Title: Cathepsin propeptide inhibitor domain-containing protein (Dmel\CG6357) in Drosophila melanogaster [A1Z9I0]

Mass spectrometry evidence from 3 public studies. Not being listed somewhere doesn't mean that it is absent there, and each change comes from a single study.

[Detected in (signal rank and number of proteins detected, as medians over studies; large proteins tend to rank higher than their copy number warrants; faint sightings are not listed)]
• testis | rank 2000 of 5700 (1 study)
• prepupa | rank 4700 of 6900 (1 study)

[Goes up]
• POLγ exonuclease-deficient mtDNA mutator vs tamas wild-type control — whole third instar Drosophila melanogaster larvae — 2.2x (n=4)